== Proteins of the adult female Drosophila melanogaster gut, uninfected (rows 1–278 of 4454) ==

Whole intestines were dissected from adult female fruit flies fed sucrose only, and 30 guts were pooled per sample. They serve as the uninfected reference in a study of female-biased susceptibility to oral infection with the entomopathogenic bacterium Pseudomonas entomophila.

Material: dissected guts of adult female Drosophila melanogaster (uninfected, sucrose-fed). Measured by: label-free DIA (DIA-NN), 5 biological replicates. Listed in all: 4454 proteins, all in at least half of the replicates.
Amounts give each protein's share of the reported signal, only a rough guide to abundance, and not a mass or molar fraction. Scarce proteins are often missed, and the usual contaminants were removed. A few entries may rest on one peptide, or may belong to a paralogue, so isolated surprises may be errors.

rank,gene,protein id,description,abundance (ppm)
1,Pebp1,Q9VD01,LP12095p,62000
2,Act42A/Act79B/Act5C/…,P02572,Actin-42A,19000
3,Act79B/Act5C/Act57B/…,P02574,"Actin, larval muscle",17000
4,eEF1alpha2/eEF1alpha1,P05303,Elongation factor 1-alpha 2,14000
5,sesB,Q26365,"ADP,ATP carrier protein",13000
6,His2Av/His2A,P08985,Histone H2A.v,12000
7,His2B,P02283,Histone H2B,11000
8,CG15347-RB,F0JAP7,LP18071p,10000
9,RpS23,Q8T3U2,Small ribosomal subunit protein uS12,8100
10,His3.3A/His3.3B/His3,C0HL66,Histone H3.3A,7700
11,RpS25,P48588,Small ribosomal subunit protein eS25,7500
12,RpL23,P48159,Large ribosomal subunit protein uL14,7500
13,Dmel\CG5399,Q9VF46,GH25158p,6700
14,Act57B,P53501,Actin-57B,6600
15,RpL4,P09180,Large ribosomal subunit protein uL4,6600
16,blw,P35381,"ATP synthase subunit alpha, mitochondrial",6200
17,RpL12,Q9W1B9,60S ribosomal protein L12,5900
18,His4,P84040,Histone H4,5800
19,RpS9,P55935,Small ribosomal subunit protein uS4,5700
20,fabp,Q8INK3,"Fatty acid binding protein, isoform C",5700
21,RpS6,P29327,Small ribosomal subunit protein eS6,5600
22,Jon65Aiv,Q9VRS6,Jonah 65Aiv,5500
23,RpS14a/RpS14b,C0HKA0,Small ribosomal subunit protein uS11A,5400
24,Dmel\CG5506,Q9VVM2,LP12049p,5400
25,RpL13A,Q9VNE9,Large ribosomal subunit protein uL13,5100
26,RpL7A,P46223,Large ribosomal subunit protein eL8,4900
27,CG5839,Q8SWX4,Aminopeptidase,4700
28,Dmel\CG31198,Q8IN25,Aminopeptidase,4700
29,RpL9,P50882,Large ribosomal subunit protein uL6,4700
30,Cs1,Q9W401,"Probable citrate synthase, mitochondrial",4700
31,ATPsynG,Q9VKM3,ATP synthase subunit,4700
32,RpL31,Q9V597,Large ribosomal subunit protein eL31,4700
33,RpL26,Q9VVU2,GEO07453p1,4600
34,RpL14,P55841,Large ribosomal subunit protein eL14,4500
35,Mpcp1,Q0E8E8,"Phosphate carrier protein, mitochondrial",4500
36,awd,P08879,Nucleoside diphosphate kinase,4500
37,RpL39,O16130,Large ribosomal subunit protein eL39,4300
38,RpS7,Q9VA91,Small ribosomal subunit protein eS7,4300
39,RpS15Aa,P48149,Small ribosomal subunit protein uS8A,4200
40,RpL27A,P41092,Large ribosomal subunit protein uL15,4200
41,RpS13,Q03334,Small ribosomal subunit protein uS15,4000
42,RpS5a/RpS5b,Q24186,Small ribosomal subunit protein uS7A,3900
43,Vha26,P54611,V-type proton ATPase subunit E,3900
44,RpS4,P41042,Small ribosomal subunit protein eS4,3700
45,RpL7,P32100,Large ribosomal subunit protein uL30,3700
46,RpL18,Q9VS34,Large ribosomal subunit protein eL18,3700
47,RpL3,O16797,Large ribosomal subunit protein uL3,3600
48,RpL10,O61231,Large ribosomal subunit protein uL16,3600
49,RpL34a,Q9VBH8,60S ribosomal protein L34,3500
50,RpL13,P41126,Large ribosomal subunit protein eL13,3500
51,RpS27A/RpL40,P15357,Ubiquitin-ribosomal protein eS31 fusion protein,3300
52,RpL38,Q9W5N2,Large ribosomal subunit protein eL38,3300
53,Mlp60A,P53777,Muscle LIM protein 1,3200
54,RpL18A,P41093,Large ribosomal subunit protein eL20,3200
55,RpL35A,Q9VNB9,60S ribosomal protein L35a,3100
56,RpL35,Q9W499,60S ribosomal protein L35,3100
57,Idh,B7Z0E0,Isocitrate dehydrogenase,3100
58,betaTry,P35004,Trypsin beta,3100
59,porin,Q94920,Voltage-dependent anion-selective channel,3100
60,RpL6,Q9V9W3,60S ribosomal protein L6,3100
61,RpL10Ab,Q9VTP4,Large ribosomal subunit protein uL1,3100
62,COX4,Q9VIQ8,Cytochrome c oxidase subunit 4,3000
63,RpL32,P04359,Large ribosomal subunit protein eL32,3000
64,Mal-A6,A1Z7F1,Alpha-glucosidase,2900
65,CG8775,Q8INH6,glutamyl aminopeptidase,2800
66,Dmel\CG13492,Q8MLU9,DUF753 domain-containing protein,2800
67,RpL8,Q9V3G1,Large ribosomal subunit protein uL2,2700
68,Jon65Aiii,Q9VRS3,"Uncharacterized protein, isoform A",2700
69,Cyt-c-p,P84029,Cytochrome c-2,2700
70,eEF1alpha1,P08736,Elongation factor 1-alpha 1,2700
71,RpS8,Q8MLY8,Small ribosomal subunit protein eS8,2700
72,RpL23A,Q9W0A8,FI01658p,2700
73,Cat,P17336,Catalase,2700
74,ATPsynF,Q9W141,"Putative ATP synthase subunit f, mitochondrial",2600
75,RpS30,Q9VDH8,"Ribosomal protein S30, isoform A",2600
76,Vha36-1,Q9V7D2,V-type proton ATPase subunit D 1,2600
77,Mhc,P05661,"Myosin heavy chain, muscle",2600
78,RpS3,Q06559,Small ribosomal subunit protein uS3,2600
79,Argk1,P48610,Arginine kinase 1,2600
80,RpS16,Q9W237,Small ribosomal subunit protein uS9,2500
81,ATPsyngamma,O01666,"ATP synthase subunit gamma, mitochondrial",2400
82,RpS18,P41094,Small ribosomal subunit protein uS13,2400
83,14-3-3zeta,P29310,14-3-3 protein zeta,2300
84,Hsp83,P02828,Heat shock protein 83,2300
85,RpL30,Q9VJ19,60S ribosomal protein L30,2300
86,PHGPx,Q8IRD3,Glutathione peroxidase,2300
87,RpL11,P46222,Large ribosomal subunit protein uL5,2300
88,RpL15,O17445,Large ribosomal subunit protein eL15,2300
89,RpL24,Q9VJY6,Large ribosomal subunit protein eL24,2200
90,Mal-A1,P07190,Maltase A1,2200
91,RpS24,Q9W229,40S ribosomal protein S24,2200
92,Gapdh1/Gapdh2,P07486,Glyceraldehyde-3-phosphate dehydrogenase 1,2100
93,GstD1,P20432,Glutathione S-transferase D1,2100
94,Mpcp2,Q0E8E8,"Phosphate carrier protein, mitochondrial",2100
95,RpS3A,P55830,Small ribosomal subunit protein eS1,2100
96,RpL21,Q9V9M7,60S ribosomal protein L21,2100
97,ATPsynbeta,Q05825,"ATP synthase subunit beta, mitochondrial",2100
98,up,P19351,"Troponin T, skeletal muscle",2100
99,kappaTry,A1Z8J7,KappaTry,2000
100,Col4a1,P08120,Collagen alpha-1(IV) chain,2000
101,RpL36,P49630,Large ribosomal subunit protein eL36,2000
102,mt:Cyt-b,P18935,Cytochrome b,1900
103,cype,Q9VMS1,"Cyclope, isoform A",1900
104,eEF2,P13060,Eukaryotic translation elongation factor 2,1900
105,RpL28,Q9VZS5,Large ribosomal subunit protein eL28,1900
106,P5CS,Q9VNW6,Delta-1-pyrroline-5-carboxylate synthase,1900
107,RpS19a,P39018,Small ribosomal subunit protein eS19A,1900
108,Gapdh2,P07487,Glyceraldehyde-3-phosphate dehydrogenase 2,1800
109,RpL17,Q9W3W8,Large ribosomal subunit protein uL22,1800
110,Vha68-2,Q27331,V-type proton ATPase catalytic subunit A isoform 2,1800
111,CT14230,Q9W2C5,DUF753 domain-containing protein,1800
112,RpS11,Q0E9B6,Small ribosomal subunit protein uS17,1700
113,RpS2,P31009,Small ribosomal subunit protein uS5,1700
114,mdcds_23070,A1Z8Z9,Uncharacterized protein,1700
115,trol,Q9W4Y3,"Terribly reduced optic lobes, isoform AT",1700
116,alphaTub84B/alphaTub85E,P06603,Tubulin alpha-1 chain,1600
117,betaTub60D/betaTub85D/betaTub56D,P08841,Tubulin beta-3 chain,1600
118,RpLP0,P19889,Large ribosomal subunit protein uL10,1600
119,Dip-B,Q9VFQ9,"Dipeptidase B, isoform A",1600
120,RpL27,Q9VBN5,60S ribosomal protein L27,1600
121,anon-38C.22,Q9W5U8,"Uncharacterized protein, isoform A",1500
122,Tsp42Ed,Q7JWV7,Tetraspanin,1500
123,CNBP,Q8T8R1,CCHC-type zinc finger nucleic acid binding protein,1500
124,CG32780,X2JCG8,Oligopeptide transporter 1,1500
125,Jwa,Q9VJ59,PRA1 family protein,1500
126,RpL29,Q24154,Large ribosomal subunit protein eL29,1500
127,anon-WO0140519.63,Q7JYV3,RH58587p,1500
128,ND-51,Q9VMI3,"NADH dehydrogenase [ubiquinone] flavoprotein 1, mitochondrial",1400
129,Treh,Q9W2M2,Trehalase,1400
130,RpL19,P36241,Large ribosomal subunit protein eL19,1400
131,Srg2,Q961K4,GH19118p,1400
132,LManVI,Q9VLH9,Alpha-mannosidase,1400
133,Cyp1,P25007,Peptidyl-prolyl cis-trans isomerase,1400
134,Adh,P00334,Alcohol dehydrogenase,1400
135,Rtnl1,E1JHT6,Reticulon-like protein,1400
136,wupA,P36188,Troponin I,1400
137,sphe,Q9VXC8,trypsin,1400
138,mesh,Q0KHY3,Protein mesh,1300
139,RpL5,Q9W5R8,Large ribosomal subunit protein uL18,1300
140,RpS10b,Q9VWG3,Small ribosomal subunit protein eS10B,1300
141,alphaTry,P04814,Trypsin alpha,1300
142,Dmel\CG8773,Q9VFX0,Aminopeptidase,1300
143,RpS17,P17704,Small ribosomal subunit protein eS17,1300
144,Myo61F,Q23979,Unconventional myosin IC,1300
145,Vha13,Q9XZH6,V-type proton ATPase subunit G,1300
146,RpS28b,Q9W334,Small ribosomal subunit protein eS28,1300
147,Fer2LCH,A0A0B4KHF0,Ferritin,1300
148,tobi,Q9VBR6,RE74917p,1300
149,tsr,P45594,Cofilin/actin-depolymerizing factor homolog,1200
150,LManII,Q8IPB7,Alpha-mannosidase,1200
151,eIF4A,Q02748,Eukaryotic initiation factor 4A,1200
152,muc,Q9VM14,"Dihydrolipoyllysine-residue acetyltransferase component of pyruvate dehydrogenase complex, mitochondrial",1200
153,SERCA,P22700,Calcium-transporting ATPase sarcoplasmic/endoplasmic reticulum type,1200
154,RhoGDI,Q9VW59,Rho GDP-dissociation inhibitor 3,1200
155,Tm2/Tm1,P09491,Tropomyosin-2,1200
156,Dmel\CG11961,Q4U2G8,FXNA-like protease,1200
157,Mcad,Q9VSA3,"Medium-chain specific acyl-CoA dehydrogenase, mitochondrial",1200
158,dmGlut,Q9VKC9,Dietary and metabolic glutamate transporter,1200
159,VhaSFD,Q9V3J1,V-type proton ATPase subunit H,1100
160,mt:CoII,P00408,Cytochrome c oxidase subunit 2,1100
161,Ar1,M9PF61,Aldo-keto reductase 1B,1100
162,AOX3,Q9VF51,"Aldehyde oxidase 3, isoform A",1100
163,Gdi,Q9VLB7,Rab GDP dissociation inhibitor,1100
164,Vha55,P31409,V-type proton ATPase subunit B,1100
165,RpL37A,Q9VMU4,Large ribosomal subunit protein eL43,1100
166,AOX1,Q9VF53,Aldehyde oxidase 1,1100
167,Dmel\CG3987,Q9VFC9,GH09123p,1100
168,Vha16-1,P23380,V-type proton ATPase 16 kDa proteolipid subunit c,1100
169,RpL22,P50887,Large ribosomal subunit protein eL22,1100
170,mt:ND1,P18929,NADH-ubiquinone oxidoreductase chain 1,1100
171,Bsg,Q7KTJ7,"Basigin, isoform G",1100
172,LManV,Q9VLH9,Alpha-mannosidase,1100
173,Calr,P29413,Calreticulin,1100
174,Dmel\CG9673,Q9VXC7,trypsin,1100
175,Yp1,P02843,Vitellogenin-1,1100
176,Yp2,P02844,Vitellogenin-2,1000
177,Dmel\CG5958,Q9VM12,MIP26555p1,1000
178,ATPsynB,Q94516,"ATP synthase subunit b, mitochondrial",1000
179,anon-WO0153538.36,Q9VAC1,Acetyl-CoA hydrolase,1000
180,Jon25Bi,Q9VMX7,Jonah 25Bi,1000
181,Mal-A3,P07192,Maltase A3,1000
182,Sec61alpha,Q8STG9,DSec61alpha,990
183,E3,Q9VVL7,Dihydrolipoyl dehydrogenase,990
184,Agpat4,Q9VV49,"1-Acylglycerol-3-phosphate O-acyltransferase 4, isoform A",980
185,Dmel\CG10911,Q7JW48,RE12410p,980
186,RpS26,P13008,Small ribosomal subunit protein eS26,960
187,Arf1,P61209,ADP-ribosylation factor 1,960
188,speck,Q94521,Arylalkylamine N-acetyltransferase 1,950
189,UQCR-C2,Q9VV75,AT02348p,950
190,Amy-p/Amy-d,P08144,Alpha-amylase A,950
191,vkg,Q9VMV5,"Viking, isoform A",940
192,RFeSP,Q9VQ29,"Cytochrome b-c1 complex subunit Rieske, mitochondrial",930
193,Amyrel/Amy-p/Amy-d,O18408,Alpha-amylase-related protein,930
194,Prm,P35415,"Paramyosin, long form",920
195,Dmel\CG1907,Q9VAJ9,Mitochondrial 2-oxoglutarate/malate carrier protein,910
196,RpL36A,Q9VLT7,IP17351p,900
197,Mdh2,Q9VEB1,"Malate dehydrogenase, mitochondrial",900
198,Rab3,P25228,Ras-related protein Rab-3,890
199,Dmel\CG3609,Q9VQB4,"Trans-1,2-dihydrobenzene-1,2-diol dehydrogenase",890
200,Acox3,B7Z028,Acyl-coenzyme A oxidase,880
201,RpS20,P55828,Small ribosomal subunit protein uS10,880
202,apolpp,Q9V496,Apolipophorins,880
203,Sec61beta,Q7JZN0,Protein transport protein Sec61 subunit beta,870
204,Dmel\CG8774,Q9VFW9,Aminopeptidase,860
205,Picot,Q9V7S5,Putative inorganic phosphate cotransporter,860
206,Fer1HCH,A0A0B4KI27,Ferritin,850
207,Ance,Q10714,Angiotensin-converting enzyme,850
208,Yp3,P06607,Vitellogenin-3,850
209,Rack1,O18640,Small ribosomal subunit protein RACK1,840
210,Mtpbeta,Q9W1H8,acetyl-CoA C-acyltransferase,840
211,Mlc2,P18432,Myosin regulatory light chain 2,840
212,Mal-A2,P07191,Maltase A2,840
213,Dmel\CG4377,Q9W2C4,GH06474p,840
214,Rab11,O18335,Rab11,840
215,Hsc70-4,P11147,Heat shock 70 kDa protein cognate 4,830
216,capt,Q9VPX6,Adenylyl cyclase-associated protein,830
217,Dmel\CG7231,Q9VLU9,"Uncharacterized protein, isoform E",820
218,RpS29,Q9VH69,Small ribosomal subunit protein uS14,820
219,Gp93,Q9VAY2,Heat shock protein 83,820
220,Dmel\CG4653,Q9VXC6,Peptidase S1 domain-containing protein,810
221,Hsp60A/Hsp60C,O02649,Heat shock protein 60A,810
222,RpL37-1,Q9VXX8,Large ribosomal subunit protein eL37A,810
223,Jheh3,Q7K1W4,Epoxide hydrolase,800
224,roh,Q0E8X7,"Reduction of Rh1, isoform A",800
225,RpS15,Q7JZW2,40S ribosomal protein S15,800
226,ATPsynO,Q24439,"ATP synthase subunit O, mitochondrial",800
227,ERp60,Q3YMU0,Protein disulfide-isomerase,790
228,Dmel\CG1532,Q9VRD4,"Uncharacterized protein, isoform A",790
229,Acbp5,Q9VSP9,Acyl-CoA binding protein 5,780
230,Moe,P46150,Moesin/ezrin/radixin homolog 1,780
231,Vha44,Q9V7N5,V-type proton ATPase subunit C,770
232,l(2)efl,P82147,Protein lethal(2)essential for life,770
233,Mrgn1,Q9VY98,RING-type E3 ubiquitin transferase,770
234,ox,Q9XY35,Cytochrome b-c1 complex subunit 9,770
235,Cyt-c1,Q9VRL0,"Cytochrome c1, isoform A",770
236,Kr-h2,Q9V447,Krueppel homolog 2,770
237,Tkt,Q9VHN7,transketolase,760
238,sea,Q7KSQ0,Citrate transport protein,760
239,Aldh,Q9VLC5,Aldehyde dehydrogenase,760
240,ome,A2RVG6,Venom dipeptidyl peptidase 4,760
241,yip7,Q9VRS4,Machete,750
242,lost,Q9VN21,LD30155p,750
243,Gdh,P54385,"Glutamate dehydrogenase, mitochondrial",750
244,CtsB,Q9VY87,"Cathepsin B1, isoform A",750
245,Rab1,O18332,FI01544p,740
246,Dmel\CG33127,Q86B58,IP10114p,730
247,fiz,Q9VY04,"Fezzik, isoform A",730
248,UQCR-Q,Q9VVH5,Cytochrome b-c1 complex subunit 8,730
249,B52,P26686,Serine-arginine protein 55,730
250,ETFB,Q0KHZ6,Electron transfer flavoprotein subunit beta,720
251,Syb,P18489,Synaptobrevin,720
252,sta,P38979,Small ribosomal subunit protein uS2,720
253,Tudor-SN,Q9W0S7,Staphylococcal nuclease domain-containing protein 1,720
254,Cyp6a2/Cyp6a23/Cyp6a20,P33270,Cytochrome P450 6a2,720
255,COX6B,Q9VWD1,Cytochrome c oxidase subunit,720
256,D2hgdh,Q7K511,"D-2-hydroxyglutarate dehydrogenase, mitochondrial",720
257,Got1,A1ZAA5,"Glutamate oxaloacetate transaminase 1, isoform B",700
258,Dmel\CG8562,Q9VS66,FI02848p,690
259,Mfe2,Q9VXJ0,Peroxisomal multifunctional enzyme type 2,690
260,ND-B17,Q9V3W2,NADH dehydrogenase [ubiquinone] 1 beta subcomplex subunit 6,680
261,wal,Q7KN94,Electron transfer flavoprotein subunit alpha,680
262,Sod1,P61851,Superoxide dismutase [Cu-Zn],680
263,His1,P02255,Histone H1,680
264,ATPsynE,O77134,"ATP synthase subunit e, mitochondrial",680
265,Rab10,O15971,LD39986p,680
266,Dmel\CG31086,Q9VBG7,"Uncharacterized protein, isoform A",660
267,GstE6,A1ZB71,Glutathione S transferase E6,660
268,Dmel\CG33926,Q9VSZ0,"Uncharacterized protein, isoform A",660
269,14-3-3epsilon,P92177,14-3-3 protein epsilon,660
270,Dmel\CG10116,Q9VU78,Lipase domain-containing protein,650
271,Dmel\CG10472,Q9VRT2,RE65433p,650
272,Mgstl,Q8SY19,Glutathione transferase,650
273,ND-B16.6,Q9W402,NADH dehydrogenase [ubiquinone] 1 alpha subcomplex subunit 13,650
274,Dmel\CG11309,Q9VP51,LD40450p,650
275,GH07925p,Q9VVU1,"Short/branched chain specific acyl-CoA dehydrogenase, mitochondrial",650
276,Vha68-1/Vha68-2,P48602,V-type proton ATPase catalytic subunit A isoform 1,650
277,SdhB,P21914,"Succinate dehydrogenase [ubiquinone] iron-sulfur subunit, mitochondrial",640
278,twr,O97066,Signal peptidase complex catalytic subunit SEC11,640

Pebp1, a phosphatidylethanolamine-binding protein, is the most abundant protein, well ahead of actin. Digestive enzymes such as the serine protease Jonah 65Aiv and two aminopeptidases rank among the top proteins, next to ribosomal and mitochondrial proteins.